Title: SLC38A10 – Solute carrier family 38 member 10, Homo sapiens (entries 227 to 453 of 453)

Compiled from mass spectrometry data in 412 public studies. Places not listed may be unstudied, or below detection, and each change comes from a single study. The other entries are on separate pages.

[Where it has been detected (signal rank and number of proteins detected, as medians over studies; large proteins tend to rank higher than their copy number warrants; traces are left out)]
prostate cancer cells | no. 4700 of 8400 (2 studies, 3900 to 5500)
germinal vesicle oocytes | no. 4000 of 6000 (1 study)
mesenchymal stem cells | no. 4300 of 6900 (2 studies, 3800 to 4800)
patient-derived tumoroids | no. 4200 of 6600 (1 study)
differentiated neural progenitor cells | no. 4000 of 5900 (1 study)
gastric cancer cell lines | no. 4500 of 7500 (1 study)
Caco-2 cells | no. 4100 of 6300 (2 studies, 3300 to 4900)
DU145 cells | no. 4100 of 6000 (1 study)
placenta barrier model | no. 4400 of 7000 (1 study)
K562 cells | no. 4700 of 8100 (5 studies, 4000 to 5400)
A549-ACE2 cells (Homo sapiens with Severe acute respiratory syndrome coronavirus 2) | no. 4200 of 6300 (1 study)
lung adenocarcinoma cells | no. 4400 of 7100 (2 studies, 3500 to 5300)
iPSC-derived cardiomyocytes | no. 4100 of 6300 (2 studies, 3900 to 4400)
esophagus | no. 4100 of 5900 (2 studies, 3900 to 4200)
cultured cancer cells | no. 4800 of 8300 (1 study)
A549 cells (Homo sapiens with Simian adenovirus Y25 with Severe acute respiratory syndrome coronavirus 2) | no. 4200 of 6400 (1 study)
kidney tubulointerstitium | no. 4400 of 6800 (1 study)
pericytes (Homo sapiens with Severe acute respiratory syndrome coronavirus 2) | no. 4300 of 6500 (1 study)
HPAC cells | no. 4200 of 6100 (1 study)
pericytes (Homo sapiens with Human immunodeficiency virus 1 with Severe acute respiratory syndrome coronavirus 2) | no. 4300 of 6500 (1 study)
colon cancer cells | no. 4200 of 6100 (1 study)
induced neurons | no. 4700 of 7600 (3 studies, 1300 to 5800)
renal proximal tubular epithelial cells (Homo sapiens with BK polyomavirus) | no. 4300 of 6400 (1 study)
Mast97 cells | no. 5000 of 8700 (1 study)
CD4+ T cells | no. 4700 of 7700 (1 study)
SW620 cells | no. 4800 of 7900 (1 study)
cancer cell lines | no. 4600 of 6900 (2 studies, 4200 to 5000)
renal proximal tubular epithelial cells | no. 4400 of 6400 (1 study)
MDA-MB-468 cells | no. 5200 of 8800 (2 studies, 4300 to 6100)
colon organoids | no. 4800 of 7500 (1 study)
ovarian tumor | no. 5300 of 8900 (1 study)
induced pluripotent stem cells | no. 5000 of 8000 (6 studies, 3200 to 5800)
Calu-3 cells | no. 4800 of 7400 (2 studies, 4600 to 5100)
OVCAR-3 cells | no. 5300 of 8700 (2 studies, 4100 to 6400)
MIA PaCa-2 cells | no. 4700 of 6800 (3 studies, 3000 to 4700)
leukemic stem/progenitor cells | no. 5000 of 7800 (1 study)
Calu-3 cells (Homo sapiens with Severe acute respiratory syndrome coronavirus 2) | no. 4900 of 7400 (3 studies, 4500 to 5200)
Caco-2 cells (Homo sapiens with Severe acute respiratory syndrome coronavirus 2) | no. 4900 of 7400 (1 study)
MAST109 cells | no. 5400 of 8700 (1 study)
A431 cells | no. 5200 of 7900 (1 study)
neural stem cells | no. 5400 of 8400 (2 studies, 4500 to 6300)
microglia | no. 5000 of 7200 (1 study)
LPS141 cells | no. 5400 of 8200 (1 study)
SK-MEL-2 cells | no. 5300 of 8000 (1 study)
NALM-6 cells | no. 5400 of 8100 (1 study)
SEM cells | no. 5400 of 8100 (1 study)
HAP1 cells | no. 5400 of 8300 (2 studies, 4400 to 6500)
PC-3 cells | no. 5200 of 7500 (1 study)
OPM-2 cells | no. 5600 of 8100 (1 study)
HT-29 cells | no. 6000 of 9100 (3 studies, 1600 to 6000)
LP-1 cells | no. 5700 of 8100 (1 study)
A375 cells | no. 6000 of 9000 (1 study)
mobilized peripheral blood CD34+ cells | no. 5800 of 8300 (1 study)
NCI-H660 cells | no. 6200 of 9500 (1 study)
IMR-90 cells | no. 5900 of 8500 (1 study)
DLD-1 cells | no. 6300 of 9300 (2 studies, 5800 to 6700)
HEK293T cells | no. 6400 of 9600 (3 studies, 3000 to 6700)

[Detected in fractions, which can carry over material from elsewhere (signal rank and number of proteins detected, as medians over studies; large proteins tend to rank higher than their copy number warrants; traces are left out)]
metastatic melanoma tissue, extracellular vesicles | no. 180 of 6000 (1 study)
plasma cells, cell surface | no. 220 of 3500 (1 study)
MIA PaCa-2 cells, culture medium | no. 160 of 1100 (1 study)
blood plasma, depleted of abundant proteins | no. 370 of 2200 (3 studies, 300 to 450)
HEK293 cells, culture medium | no. 450 of 2500 (1 study)
PANC-1 cells, culture medium | no. 320 of 1200 (1 study)
cancer-associated fibroblasts, culture medium | no. 660 of 4100 (1 study)
colorectal cancer cell lines, culture medium | no. 740 of 4100 (1 study)
SH-SY5Y cells, cell surface | no. 610 of 2300 (1 study)
BxPC-3 cells, culture medium | no. 650 of 2600 (1 study)
lung cancer cell lines, culture medium | no. 830 of 4100 (1 study)
RPE1 cells, chromatin | no. 980 of 4600 (1 study)
A549 cells, early endosomes (Homo sapiens with Influenza A virus) | no. 1200 of 7400 (1 study)
fibroblasts, organelles | no. 1200 of 6700 (1 study)
fibroblasts, organelles (Homo sapiens with Murine respirovirus) | no. 1300 of 6700 (1 study)
LS1034 cells, culture medium | no. 1200 of 5700 (1 study)
iPSC-derived astrocytes, culture medium | no. 920 of 3100 (1 study)
pancreatic cancer cell lines, culture medium | no. 1100 of 4100 (1 study)
SW480 cells, culture medium | no. 1300 of 5100 (1 study)

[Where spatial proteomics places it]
endoplasmic reticulum | MRC-5 cells, fibroblasts
golgi apparatus | HEK293 cells, SGBS adipocytes, THP-1 cells, CFBE41o- cells

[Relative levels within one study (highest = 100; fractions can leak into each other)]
HCC1187 cells 100, MCF7 cells 79, HCC70 cells 64, HCC1954 cells 60, down to SK-BR-3 cells 47
MCF7 cells 100, MDA-MB-157 cells 96, HCC38 cells 75, CAL-51 cells 73, down to HCC1419 cells 51
foreskin fibroblasts 100, embryoid bodies 40, induced pluripotent stem cells 39
embryoid bodies 100, foreskin fibroblasts 96, embryonic stem cells 57
HL-60 cells 100, MM1 cells 85, Kasumi-1 cells 83, ML-2 cells 80, down to RS4;11 cells 7
Kasumi-10 cells 100, NALM-16 cells 90, COG-LL-355h cells 89, TALL-104 cells 84, down to Jurkat cells 33
iPSC-derived endothelial cells 100, HUVEC 58, induced pluripotent stem cells 15
RPE1 cells 100, HCT116 cells 66, U2OS cells 36, HEK293T cells 26
SNU-387 cells 100, SNU-182 cells 87, PLC/PRF/5 cells 64, HepG2 cells 52, down to HuH-1 cells 5
NCI-H2030 cells 100, NCI-H1975 cells 52, MCF7 cells 41, A431 cells 34, down to BLM cells 11
PANC-1 cells 100, SW1990 cells 44, HPAC cells 28, Panc 10.05 cells 20, down to AsPC-1 cells 13
NCI-H1437 cells culture medium 100, NCI-H1975 cells culture medium 61, NCI-H23 cells culture medium 11
fractions of HEK293T cells: SEC61b-positive ER membrane vesicles 100, microsomes 44, whole 23

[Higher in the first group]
IFNα (500 U/ml, 16 h) vs no IFNα, in V5-EGFP expressing cells [human A549 cells expressing doxycycline-induced V5-tagged proteins]: 1.9x (n=3)
doxycycline-induced EWSR1-FLI1 knockdown vs untreated [human A673 Ewing sarcoma cells with doxycycline-inducible EWSR1-FLI1 shRNA]: 1.5x (n=3)
osteogenic induction for 14 days vs growth medium (day 0), mock control cells [human ASC/TERT1 adipose-derived mesenchymal stem cells carrying an empty vector]: 3x (n=3)
EBV infection (14 days) vs uninfected [primary B cells isolated from human peripheral blood and cultured]: 1.6x (n=3)
EBV infection (28 days) vs uninfected [primary B cells isolated from human peripheral blood and cultured]: 2.3x (n=3)
CHIR99021 vs untreated [concentrated conditioned medium of human bone marrow-derived multipotent stromal cells cultured in serum-free medium]: 2x (n=4)
CHIR99021 plus IFN-gamma vs untreated [concentrated conditioned medium of human bone marrow-derived multipotent stromal cells cultured in serum-free medium]: 2.5x (n=4)
embryoid body differentiation vs undifferentiated stem cells [embryoid bodies differentiated from human HS980 embryonic stem cells vs human HS980 embryonic stem cells]: 1.7x (n=3)
5 µM FRB44 vs untreated [patient-derived GNS166 glioma stem cells cultured as adherent neural stem cell cultures]: 1.8x (n=4)
5 µM FRB56 vs untreated [patient-derived GNS166 glioma stem cells cultured as adherent neural stem cell cultures]: 1.5x (n=4)
ATP5F1B knockout vs wild type [human HEK293 cells]: 2.2x (n=3)
SDHA knockout vs control [human HEK293 cells]: 2x (n=3)
chronic heat stress 39 °C for 4 days vs 37 °C, Hsp90α knockout [human HEK293T cells]: 1.5x (n=3)
chronic heat stress 39 °C for 4 days vs 37 °C, Hsp90β knockout [human HEK293T cells]: 1.9x (n=3)
venetoclax-azacitidine resistant subline vs parental [human HL-60 acute myeloid leukemia cells]: quantified only in resistant (n=4)
25 µM mitragynine (24 h) vs DMSO vehicle [human HT-29 colorectal adenocarcinoma cells]: 2.2x (n=5)
50 µM mitragynine (24 h) vs DMSO vehicle [human HT-29 colorectal adenocarcinoma cells]: 2.7x (n=5)
ionizing radiation-induced senescence vs proliferating cells [human hTERT RPE-1 retinal pigment epithelial cells]: 1.6x (n=4)
induced hepatocytes vs iPSCs, both control [induced hepatocytes differentiated from human iPSCs in culture vs human induced pluripotent stem cells]: 2.2x (n=5)
day 2 vs day 0 of neuronal differentiation [H9 human embryonic stem cells differentiating into induced neurons by NGN2 induction]: 1.6x (n=2)
day 4 vs day 0 of neuronal differentiation [H9 human embryonic stem cells differentiating into induced neurons by NGN2 induction]: 2.1x (n=2)
day 6 vs day 0 of neuronal differentiation [H9 human embryonic stem cells differentiating into induced neurons by NGN2 induction]: 2.1x (n=2)
day 8 vs day 0 of neuronal differentiation [H9 human embryonic stem cells differentiating into induced neurons by NGN2 induction]: 2.1x (n=2); this study has 2 more such comparisons
day 60 vs day 5 of maturation, wild type [human iPSC-derived cardiomyocytes]: 8.8x (n=3)
iPSC-derived endothelial cells (day 21) vs undifferentiated iPSCs [human iPSC-derived endothelial cells vs human induced pluripotent stem cells]: 6.5x (n=3)
day 17 of differentiation vs day 0 [human induced pluripotent stem cells differentiated into keratinocytes in culture]: 4.4x (n=5)
day 4 of differentiation vs day 0 iPSCs [human Ff-I01 iPSCs differentiated into hepatocyte-like cells in 2D culture]: 1.9x (n=2)
day 7 of differentiation vs day 0 iPSCs [human Ff-I01 iPSCs differentiated into hepatocyte-like cells in 2D culture]: 1.5x (n=3)
day 9 of differentiation vs day 0 iPSCs [human Ff-I01 iPSCs differentiated into hepatocyte-like cells in 2D culture]: 2.2x (n=3)
day 11 of differentiation vs day 0 iPSCs [human Ff-I01 iPSCs differentiated into hepatocyte-like cells in 2D culture]: 3.6x (n=3); this study has 3 more such comparisons
apical-out suspension culture vs Matrigel culture, both in differentiation medium for 6 days [human jejunal enteroids derived from adult stem cells]: 2.1x (n=4)
pitavastatin (24 h) vs DMSO, in BRAF-inhibitor resistant cells [human K029A melanoma cells]: 1.6x (n=3)
ATP6V1E1 knockdown vs non-targeting control [lysosomes isolated by Lyso-IP from human K562 CRISPRi cells (total lysosomal extract)]: 1.9x (n=3)
hepatocellular carcinoma tumor vs adjacent non-tumor tissue [liver tissue from patients with hepatocellular carcinoma]: 2.1x (n=124)
hepatocellular carcinoma tumor vs adjacent non-tumorous liver [immune cell-depleted cell pellets (tumor, hepatocyte and stromal cells) from liver tissue of patients with hepatocellular carcinoma]: 2.8x (n=29)
10 nM R1881 vs ethanol vehicle [human LNCaP cells grown in charcoal-stripped serum medium]: 1.5x (n=3)
compound T (48 h) vs DMSO [human LNCaP cells]: 1.5x (n=3)
palbociclib (7 days) vs DMSO, in serum-containing medium [human MDA-MB-231 breast cancer cells]: 1.6x (n=2)
palbociclib (7 days) vs DMSO, serum-free medium for the last 24 h [human MDA-MB-231 breast cancer cells]: 1.6x (n=3)
formalin-fixed paraffin-embedded vs fresh frozen preservation [WHO grade I meningioma tumour tissue from patients]: 1.6x (n=8)
wild-type COX4I1 cDNA vs empty vector [mitochondria isolated from COX4I1-knockout human MOLM-13 leukemia cells]: 1.3x (n=3)
sotorasib (5 days) vs DMSO [human pancreatic ductal adenocarcinoma cells]: 1.5x (n=3)
JWJ-01-306 (5 days) vs DMSO [human pancreatic ductal adenocarcinoma cells]: 1.7x (n=3)
day 3 vs day 0 of neuronal induction, 2D culture [human ReNcell neural stem cells differentiated into neurons]: 1.6x (n=2)
day 8 vs day 0 of neuronal induction, 2D culture [human ReNcell neural stem cells differentiated into neurons]: 1.8x (n=2)
day 18 vs day 0 of neuronal induction, 2D culture [human ReNcell neural stem cells differentiated into neurons]: 1.5x (n=2)
palbociclib 6 days vs 2 days [human RPE1 cells arrested in G1 with palbociclib]: 1.6x (n=3)
palbociclib alone (enlarged) vs palbociclib plus Torin1 for 6 days [human RPE1 cells arrested in G1 with palbociclib]: 1.4x (n=3)
differentiated vs undifferentiated, wild type [human SH-SY5Y neuroblastoma cells]: 3.2x (n=3)
retinoic acid in 10% FBS for 6 days vs undifferentiated [human SH-SY5Y neuroblastoma cells]: 3x (n=3)
Semliki Forest virus infection vs mock [human THP-1 cells]: 2.1x (n=4)
2% DMSO vs N2B27 medium without DMSO [human naive pluripotent stem cells differentiated in 2D culture toward trophectoderm]: 3.6x
temozolomide for 6 days vs untreated [human U251 glioblastoma cells under continuous temozolomide treatment]: 1.6x (n=5)

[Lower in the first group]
PeS-9 (4 µM, 48 h) vs DMSO vehicle [human 22Rv1 prostate cancer cells]: 2.2x (n=3)
about 31-33 weeks vs about 26 weeks of gestation [albumin-depleted amniotic fluid from pregnant women]: 1.5x (n=7)
subarachnoid hemorrhage vs control [cerebrospinal fluid from human patients]: 1.5x (n=4)
cortical organoids (IDMA medium) vs undifferentiated iPSCs [10-week cortical organoids differentiated from human induced pluripotent stem cells vs human induced pluripotent stem cells (UCLiOO017-A-1 line)]: quantified only in iPSC (n=3)
conversion into adipocyte-like cells vs non-converted fibroblasts [normal human dermal fibroblasts cultured in vitro]: 1.7x (n=6)
SBDS siRNA vs AllStars control siRNA [embryoid bodies differentiated from human hi12 iPSCs]: 1.3x (n=3)
gefitinib-resistant HCC827/GR vs parental HCC827 [human HCC827 lung adenocarcinoma cells]: 2.3x (n=3)
auxin-induced UPF1 depletion (18 h) vs DMSO [human HCT116 cells with auxin-inducible degron-tagged UPF1]: 1.5x (n=5)
auxin-induced UPF1 depletion (24 h) vs DMSO [human HCT116 cells with auxin-inducible degron-tagged UPF1]: 1.9x (n=4)
KRAS G13D vs wild-type KRAS expression [human HEK293 Flp-In T-REx cells with tetracycline-induced KRAS-APEX2 fusion]: 1.7x (n=3)
BI03058451 (1 µM, 24 h) vs DMSO [human HEK293 cells]: 1.3x (n=3)
cycloheximide (100 µg/ml, 24 h) vs DMSO [human HEK293 cells]: 1.4x (n=3)
hypoxia (1% O2, 1 week) vs normoxia (21% O2) [human HEK293 wild-type cells]: 2.2x (n=3)
MG132 vs DMSO in cysteine-free medium [human HEK293T cells]: 2.3x (n=4)
MLN4924 vs DMSO in cysteine-free medium [human HEK293T cells]: 3.1x (n=4)
HNF4A DNA-binding domain deletion vs wild type, at day 9 [hepatic progenitor cells (day 9 of differentiation) derived from human embryonic stem cells]: 3.1x (n=4)
narciclasine (24 h) vs DMSO [human HMC3 microglial cells]: 1.8x (n=3)
dengue virus 2 infection vs mock, in empty-vector control cells [human Huh7.5 hepatoma cells transduced with lentivirus]: 3.2x (n=5)
iPSC 201B7 vs parental dermal fibroblasts [human induced pluripotent stem cells 201B7 vs human dermal fibroblasts HDF1388 in culture]: 2.8x (n=3)
day 28 of neuronal differentiation vs undifferentiated iPSCs [human KOLF2.1J iPSCs differentiated into neurons in culture]: 1.8x (n=5)
chronic BRAF-inhibitor resistant vs parental, both DMSO-treated [human K029A melanoma cells]: 2.4x (n=3)
pitavastatin plus GGPP vs pitavastatin alone, in BRAF-inhibitor resistant cells [human K029A melanoma cells]: 1.6x (n=3)
CDS2 knockout vs control sgRNA [human K562 leukemia cells]: 3.8x (n=4)
PUM2 siRNA vs non-targeting siRNA [human KGN granulosa tumor cells]: 1.7x (n=3)
day 34 vs day 22 of differentiation [kidney organoids differentiated from human induced pluripotent stem cells]: 2.1x (n=3)
CL1-5 cell line vs CL1-0 cell line [membrane proteins from human lung adenocarcinoma cell lines]: quantified only in CL1-0 (n=3)
squamous cell carcinoma vs adenocarcinoma [early-stage non-small cell lung cancer tumours]: 1.3x (n=32)
large cell neuroendocrine carcinoma vs adenocarcinoma [early-stage non-small cell lung cancer tumours]: 1.4x (n=10)
long-term estrogen-deprived (LTED) vs parental, both serum-starved and unstimulated [human MCF7 breast cancer cells]: 2.7x (n=3)
tamoxifen-resistant (TAMR) vs parental, both serum-starved and unstimulated [human MCF7 breast cancer cells]: 1.8x (n=3)
long-term estrogen-deprived (LTED) cells in their own estrogen-free medium vs parental cells in normal medium [human MCF7 breast cancer cells]: 2x (n=3)
palbociclib (7 days) vs DMSO [serum-free culture medium of human MDA-MB-231 breast cancer cells]: 1.4x (n=3)
CDS2 knockout vs control sgRNA [human NCI-H2030 lung cancer cells]: 1.6x (n=4)
5 uM brequinar (24 h) vs DMSO [human PaTu-8902 pancreatic cancer cells]: 1.3x (n=3)
500 nM brequinar (7 days) vs DMSO [human PaTu-8902 pancreatic cancer cells]: 1.6x (n=3)
5 uM brequinar (7 days) vs DMSO [human PaTu-8902 pancreatic cancer cells]: 3.4x (n=3)
5 uM brequinar (24 h) vs DMSO [human PaTu-8988T pancreatic cancer cells]: 1.3x (n=3)
signet ring carcinoma cells vs non-cancerous epithelial cells [laser-microdissected cells from formalin-fixed prostate tissue of a patient with signet ring cell carcinoma]: 2x (n=3)
enlarged cells vs contact-inhibited cells, both in palbociclib for 6 days [human RPE1 cells arrested in G1 with palbociclib]: 1.5x (n=3)
10 µM TBBPA vs DMSO (4 days) [in vitro differentiated human SGBS adipocytes]: 1.6x (n=4)
10 µM TBBPA vs DMSO (8 days) [in vitro differentiated human SGBS adipocytes]: 3.8x (n=4)
10 µM TCBPA vs DMSO (8 days) [in vitro differentiated human SGBS adipocytes]: 2.3x (n=4)
CDS2 knockout vs control sgRNA [human SK-MEL-2 melanoma cells]: 3.4x (n=4)
chloroquine vs untreated [small extracellular vesicles from human triple-negative breast cancer cells]: 1.4x (n=3)
32 °C vs 37 °C in non-silencing control cells [human U-2 OS osteosarcoma cells]: quantified only in control 37 °C (n=4)
32 °C vs 37 °C in CPSF6 knockdown cells [human U-2 OS osteosarcoma cells]: quantified only in CPSF6 KD 37 °C (n=4)
Bardoxolone vs DMSO [human U2OS cells]: 1.6x (n=4)

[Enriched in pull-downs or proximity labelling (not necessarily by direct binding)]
HA-SARS-CoV-2 NSP6 pull-down vs control pull-down [anti-HA pull-downs from human A549 cells expressing HA-tagged viral proteins]: quantified only in SARS2 NSP6 (n=4)
wild-type envelope pull-down vs control pull-down [anti-FLAG pull-downs from human HaCaT keratinocytes expressing FLAG-tagged dengue virus envelope protein]: quantified only in HaCaT WT E (n=3)
E273T envelope pull-down vs control pull-down [anti-FLAG pull-downs from human HaCaT keratinocytes expressing FLAG-tagged dengue virus envelope protein]: quantified only in HaCaT E273T (n=3)
TMEM192-3xHA vs TMEM192-2xFLAG IP, in TECPR2 mutant cells [lysosome immunoprecipitations from human 293T cells expressing tagged TMEM192]: quantified only in MUT HA LysoIP (n=4)
wild-type envelope pull-down vs control pull-down [anti-FLAG pull-downs from human Huh7 cells expressing FLAG-tagged dengue virus envelope protein]: quantified only in Huh7 WT E (n=3)
E273T envelope pull-down vs control pull-down [anti-FLAG pull-downs from human Huh7 cells expressing FLAG-tagged dengue virus envelope protein]: quantified only in Huh7 E273T (n=3)
mEGFP-SEC22B pull-down vs mEGFP alone pull-down [GFP-Trap pull-downs from lentivirally transduced human HUVECs]: 35x (n=3)
STAT1-TurboID vs TurboID-GFP, both with IFN-α2 for 20 min [streptavidin pull-downs of biotinylated proteins from human MRC-5/hTERT lung fibroblasts expressing TurboID fusions]: quantified only in STAT1 20 min (n=3)

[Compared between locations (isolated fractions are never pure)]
late vs early endosomes, infected without amphotericin B [Homo sapiens A549 cells]: 3.9x lower (n=3)
primary adipocytes vs stromal vascular fraction [Homo sapiens]: 2.1x higher (n=7)
membrane/organelle fraction vs cytosol, resting cells [Homo sapiens CD4+ T cells]: 3.2x higher (n=3)
fibroblasts vs iPSCs [Homo sapiens]: 2x higher (n=3)
foreskin fibroblasts vs H9 embryonic stem cells [Homo sapiens]: 1.5x higher (n=3)
foreskin fibroblasts vs HS980 embryonic stem cells [Homo sapiens]: 1.7x higher (n=3)
nuclear vs cytoplasmic fraction, mock-infected [Homo sapiens foreskin fibroblasts]: 2.6x higher (n=3)
microsomes vs cell lysate [human HEK293T cells expressing cleavable epitope-tagged SEC61b]: 1.9x higher (n=3)
HT-29 cells vs iPSCs [Homo sapiens]: 1.7x higher (n=3)
MoVes vs small EVs [extracellular vesicles from human MDA-MB-231 breast cancer cells]: 3.6x higher (n=3)
islets vs exocrine tissue, non-pregnant [Homo sapiens]: 1.8x higher (n=6)

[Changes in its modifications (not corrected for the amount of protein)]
S612 phosphorylation (Q9HBR0): 10% serum (10 min) vs untreated [human cardiac myocytes (HCM) in culture]: 3.1x lower (n=4)
S685 phosphorylation (Q9HBR0): 2 µM rosiglitazone vs solvent control [differentiated human SGBS adipocytes at day 12]: 6.3x lower (n=4)
S685 phosphorylation (Q9HBR0): 1 µM L41 (72 h) vs untreated [human U251 glioblastoma cells]: 2.3x lower (n=4)
S685 phosphorylation (Q9HBR0): 10 µM ALGERNON (72 h) vs untreated [human U251 glioblastoma cells]: 1.8x lower (n=4)
S802 phosphorylation (Q9HBR0): RICTOR shRNA vs scrambled shRNA, both not irradiated [human ACHN kidney cancer cells with RICTOR shRNA vs human ACHN kidney cancer cells with scrambled shRNA]: 11x lower (n=4)
S802 phosphorylation (Q9HBR0): RICTOR shRNA vs scrambled shRNA, both after ionizing irradiation [human ACHN kidney cancer cells with RICTOR shRNA vs human ACHN kidney cancer cells with scrambled shRNA]: 6.8x lower (n=4)
S802 phosphorylation (Q9HBR0): 2 µM rosiglitazone vs solvent control [differentiated human SGBS adipocytes at day 12]: 4.8x lower (n=4)
S802 phosphorylation (Q9HBR0): differentiated adipocytes (solvent) vs preadipocytes [differentiated human SGBS adipocytes at day 12 vs human SGBS preadipocytes]: 5.8x higher (n=4)
S882 phosphorylation (Q9HBR0): kinase-dead DYRK1A(K188R)-SFB vs wild-type DYRK1A-SFB overexpression [human RPE-1 retinal pigment epithelial cells]: 1.6x higher (n=4)
S997 phosphorylation (Q9HBR0): USP7 inhibitor (2 h) vs untreated [human retinal pigment epithelial cells]: 1.3x lower (n=3)
S997 phosphorylation (Q9HBR0): okadaic acid vs untreated [human retinal pigment epithelial cells]: 1.4x lower (n=3)
S997 phosphorylation (Q9HBR0): 2 µM rosiglitazone vs solvent control [differentiated human SGBS adipocytes at day 12]: 2.2x lower (n=4)
S997 phosphorylation (Q9HBR0): differentiated adipocytes (solvent) vs preadipocytes [differentiated human SGBS adipocytes at day 12 vs human SGBS preadipocytes]: 15x higher (n=4)
S997 phosphorylation (Q9HBR0): 4 days vs 0 min of differentiation [human pluripotent stem cells differentiating into cerebral organoids]: 2.3x lower (n=4)
S997 phosphorylation (Q9HBR0): 8 days vs 0 min of differentiation [human pluripotent stem cells differentiating into cerebral organoids]: 2.4x lower (n=4)
S997 phosphorylation (Q9HBR0): 10 µM L41 (72 h) vs untreated [human U251 glioblastoma cells]: 4.2x lower (n=4)
T772 phosphorylation (Q9HBR0): 2 µM rosiglitazone vs solvent control [differentiated human SGBS adipocytes at day 12]: quantified only in solvent (n=4)